== PI 18:1_20:4 ==

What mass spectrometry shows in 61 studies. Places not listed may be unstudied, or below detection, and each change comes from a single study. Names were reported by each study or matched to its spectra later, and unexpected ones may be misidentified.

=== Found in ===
  liver (Mus musculus); 7 studies
  blood plasma (Homo sapiens); 5 studies
  left ventricle (Homo sapiens); 2 studies
  Hep3B cells (Homo sapiens); 2 studies
  brain (Mus musculus); 2 studies
  ear skin (Mus musculus); 2 studies
  skeletal muscle (Mus musculus); 2 studies
  white adipose tissue (Mus musculus); 2 studies
  blood plasma (Mus musculus); 2 studies
  basal ganglia (Mus musculus); 2 studies
  cerebellum (Mus musculus); 2 studies
  cerebral cortex (Mus musculus); 2 studies
  hippocampus (Mus musculus); 2 studies
  hypothalamus (Mus musculus); 2 studies
  medulla (Mus musculus); 2 studies
  midbrain (Mus musculus); 2 studies
  olfactory bulb (Mus musculus); 2 studies
  pons (Mus musculus); 2 studies
  thalamus (Mus musculus); 2 studies
  cerebrum (Mus musculus); 2 studies
  right ventricle (Ovis aries); 2 studies
  1771 cells (Canis lupus familiaris); 1 study
  17CM98 cells (Canis lupus familiaris); 1 study
  Abram cells (Canis lupus familiaris); 1 study
  Angus cells (Canis lupus familiaris); 1 study
  Bliley cells (Canis lupus familiaris); 1 study
  CML10C2 cells (Canis lupus familiaris); 1 study
  CML6M cells (Canis lupus familiaris); 1 study
  CMT12 cells (Canis lupus familiaris); 1 study
  CMT27 cells (Canis lupus familiaris); 1 study
  CTAC cells (Canis lupus familiaris); 1 study
  Cindy-HSA cells (Canis lupus familiaris); 1 study
  D17 cells (Canis lupus familiaris); 1 study
  DH82 cells (Canis lupus familiaris); 1 study
  Den-HSA cells (Canis lupus familiaris); 1 study
  Gracie cells (Canis lupus familiaris); 1 study
  HMPOS cells (Canis lupus familiaris); 1 study
  Jones cells (Canis lupus familiaris); 1 study
  Kinsey cells (Canis lupus familiaris); 1 study
  McKinley cells (Canis lupus familiaris); 1 study
  Moresco cells (Canis lupus familiaris); 1 study
  Nike cells (Canis lupus familiaris); 1 study
  OS24 cells (Canis lupus familiaris); 1 study
  OSA8 cells (Canis lupus familiaris); 1 study
  PARKS cells (Canis lupus familiaris); 1 study
  SB cells (Canis lupus familiaris); 1 study
  STSA-1 cells (Canis lupus familiaris); 1 study
  Tyler1 cells (Canis lupus familiaris); 1 study
  Tyler2 cells (Canis lupus familiaris); 1 study
  Yamane cells (Canis lupus familiaris); 1 study
  skeletal muscle (Danio rerio); 1 study
  HEK293 cells (Homo sapiens); 1 study
  dried blood spots (Homo sapiens); 1 study
  blood serum (Homo sapiens); 1 study
  K562 cells (Homo sapiens); 1 study
  tongue (Homo sapiens); 1 study
  subcutaneous adipose tissue (Homo sapiens); 1 study
  visceral adipose tissue (Homo sapiens); 1 study
  A375 cells (Homo sapiens); 1 study
  A549 cells (Homo sapiens); 1 study
  A549 cells (Homo sapiens with Rickettsia parkeri); 1 study
  hippocampus (Homo sapiens); 1 study
  HCT116 spheroids (Homo sapiens); 1 study
  HT-29 spheroids (Homo sapiens); 1 study
  MDA-MB-231 cells (Homo sapiens); 1 study
  aortic valve (Homo sapiens); 1 study
  U2OS cells (Homo sapiens); 1 study
  MIA PaCa-2 cells (Homo sapiens); 1 study
  blood (Homo sapiens); 1 study
  RCC4 cells (Homo sapiens); 1 study
  dorsolateral prefrontal cortex (Homo sapiens); 1 study
  glioblastoma stem cells (Homo sapiens); 1 study
  white adipose tissue (Homo sapiens); 1 study
  liver (Macaca fascicularis); 1 study
  blood serum (Macaca fascicularis); 1 study
  hepatic portal vein serum (Macaca fascicularis); 1 study
  heart (Mus musculus); 1 study
  C2C12 cells (Mus musculus); 1 study
  adrenal gland (Mus musculus); 1 study
  brown adipose tissue (Mus musculus); 1 study
  eye (Mus musculus); 1 study
  kidney (Mus musculus); 1 study
  small intestine (Mus musculus); 1 study
  testis (Mus musculus); 1 study
  NIH-3T3 cells (Mus musculus); 1 study
  skin (Mus musculus); 1 study
  retina (Mus musculus); 1 study
  lung airways (Mus musculus); 1 study
  lung (Mus musculus); 1 study
  lung (Mus musculus with Mycobacterium tuberculosis); 1 study
  adipose tissue (Mus musculus); 1 study
  KPC cells (Mus musculus); 1 study
  blood serum (Mus musculus); 1 study
  liver tumor (Mus musculus); 1 study
  CD8+ T cells (Mus musculus); 1 study
  spinal cord (Mus musculus); 1 study
  bone marrow-derived macrophages (Mus musculus); 1 study
  blood serum (Rattus norvegicus); 1 study
  blood plasma (Rattus norvegicus); 1 study
  hippocampus (Rattus norvegicus); 1 study
  gastrocnemius muscle (Rattus norvegicus); 1 study
  heart (Rattus norvegicus); 1 study
  kidney (Rattus norvegicus); 1 study
  lung (Rattus norvegicus); 1 study
  liver (Rattus norvegicus); 1 study
  white adipose tissue (Rattus norvegicus); 1 study
  optic chiasm (Xenopus laevis); 1 study
  optic tectum (Xenopus laevis); 1 study

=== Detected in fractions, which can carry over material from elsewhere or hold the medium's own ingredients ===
  heart, mitochondria (Mus musculus); 1 study
  skeletal muscle, mitochondria (Mus musculus); 1 study
  blood plasma, lipoprotein fractions (Mus musculus); 1 study

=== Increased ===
  bone marrow-derived macrophages from mice; LPS plus IFNγ vs untreated: 1.9x (n=4)
  brown adipose tissue of 8-10 week old male C57BL/6J mice; Fads2 knockout vs wild type: 5.5x (n=3)
  kidney of 8-10 week old male C57BL/6J mice; Fads2 knockout vs wild type: 3.1x (n=3)
  lung of adult female BALB/c mice; 4 weeks after Mycobacterium tuberculosis infection vs uninfected: 2.6x (n=6)
  lung of adult female BALB/c mice; 12 weeks after Mycobacterium tuberculosis infection vs uninfected: 3.4x (n=5)
  tongue epithelial tissue of oral cancer patients; oral squamous cell carcinoma vs healthy contralateral tongue tissue: 1.8x (n=10)

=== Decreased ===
  human RKI1 patient-derived glioblastoma stem cells; CMPD1 (25 µM, 14 days) persister cells vs untreated parent cells: 2.6x (n=3)
  liver of 6-week-old male C57BL/6J mice; Scd1-defective (Scd1 ab-2J) vs wild type: 7.9x (n=5)
  mouse NIH-3T3 fibroblasts; valinomycin (6 h) vs DMSO vehicle: 3.1x (n=3)
  mouse NIH-3T3 fibroblasts; valinomycin (24 h) vs DMSO vehicle: 3.6x (n=3)
  mouse NIH-3T3 fibroblasts; cycloheximide (24 h) vs DMSO vehicle: 1.6x (n=3)
  mouse NIH-3T3 fibroblasts; valinomycin (48 h) vs DMSO vehicle: 2.1x (n=3); this study has 2 more such comparisons
  human OVCAR-5 cells; carboplatin-resistant vs parental: 2x (n=3)
  hind leg skeletal muscle of 6-week-old male C57BL/6J mice; Scd1-defective (Scd1 ab-2J) vs wild type: 2.3x (n=5)
  skin of 6-week-old male C57BL/6J mice; Scd1-defective (Scd1 ab-2J) vs wild type: 2.1x (n=5)
  postmortem superior parietal white matter of human brain; FTD with GRN mutation vs controls: 1.7x (n=6)
  human U2OS osteosarcoma cells expressing Dmr-PERK; dimerizer (24 h) vs untreated: 1.7x (n=3)
  white abdominal fat of 6-week-old male C57BL/6J mice; Scd1-defective (Scd1 ab-2J) vs wild type: 4.4x (n=5)